# ENTPD7 (Ectonucleoside triphosphate diphosphohydrolase 7) in Homo sapiens

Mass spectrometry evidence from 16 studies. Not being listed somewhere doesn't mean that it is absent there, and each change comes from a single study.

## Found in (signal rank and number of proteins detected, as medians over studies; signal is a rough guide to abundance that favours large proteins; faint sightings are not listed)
jejunal enterocytes [no. 2800 of 6200 (1 study)]
jejunal mucosa [no. 3700 of 6400 (1 study)]
Huh7 cells (Homo sapiens with MERS coronavirus) [no. 4100 of 6900 (1 study)]
Huh7 cells [no. 4200 of 6900 (1 study)]
jejunal enteroids [no. 4500 of 6700 (1 study)]
kidney tubular epithelial cells [no. 6000 of 9200 (1 study)]

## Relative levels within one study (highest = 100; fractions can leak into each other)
BT-549 cells 100, HCC2157 cells 67, SUM185PE cells 67, MDA-MB-453 cells 64, down to HCC1937 cells 45
BE-13 cells 100, MOLT-14 cells 95, MOLT-17 cells 93, PEER cells 88, down to RCH-ACV cells 19

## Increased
embryoid body differentiation vs undifferentiated stem cells [embryoid bodies differentiated from human HS980 embryonic stem cells vs human HS980 embryonic stem cells]: 1.3-fold (n=3)
auxin-induced UPF1 depletion (18 h) vs DMSO [human HCT116 cells with auxin-inducible degron-tagged UPF1]: 1.6-fold (n=5)
MG132 (from 2 h after infection) vs no MG132, in vaccinia virus infection at 12 h [human HFFF-TERT fibroblasts]: 1.4-fold (n=3)
LPS (24 h) vs unstimulated [human iPSC-derived macrophages (KOLF2 line) differentiated in culture]: 2.1-fold (n=3)
day 4 of differentiation vs day 0 iPSCs [human Ff-I01 iPSCs differentiated into hepatocyte-like cells in 2D culture]: 4.3-fold (n=2)
day 7 of differentiation vs day 0 iPSCs [human Ff-I01 iPSCs differentiated into hepatocyte-like cells in 2D culture]: 4.8-fold (n=3)
day 9 of differentiation vs day 0 iPSCs [human Ff-I01 iPSCs differentiated into hepatocyte-like cells in 2D culture]: 4.2-fold (n=3)
day 11 of differentiation vs day 0 iPSCs [human Ff-I01 iPSCs differentiated into hepatocyte-like cells in 2D culture]: 5.5-fold (n=3); this study has 3 more such comparisons
ATP6V1E1 knockdown vs non-targeting control [lysosomes isolated by Lyso-IP from human K562 CRISPRi cells (total lysosomal extract)]: 3.1-fold (n=3)
compound T (48 h) vs DMSO [human LNCaP cells]: 2.1-fold (n=3)
RMC-7977 (168 h) vs DMSO [human PANC-1 pancreatic cancer cells]: 1.7-fold (n=3)

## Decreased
doxycycline-induced AFG3L2 E408Q vs uninduced (DMSO) [human HEK cells with inducible His-tagged AFG3L2]: 1.5-fold (n=5)
Inflachromene (5 days) vs untreated [proliferative early-passage human IMR90 lung fibroblasts]: 2-fold (n=3)
day 2 vs day 0 of neuronal differentiation [H9 human embryonic stem cells differentiating into induced neurons by NGN2 induction]: 1.3-fold (n=2)
day 4 vs day 0 of neuronal differentiation [H9 human embryonic stem cells differentiating into induced neurons by NGN2 induction]: 1.7-fold (n=2)
day 6 vs day 0 of neuronal differentiation [H9 human embryonic stem cells differentiating into induced neurons by NGN2 induction]: 1.6-fold (n=2)
day 8 vs day 0 of neuronal differentiation [H9 human embryonic stem cells differentiating into induced neurons by NGN2 induction]: 1.4-fold (n=2); this study has 2 more such comparisons
apical-out suspension culture vs Matrigel culture, both in differentiation medium for 6 days [human jejunal enteroids derived from adult stem cells]: 2.4-fold (n=4)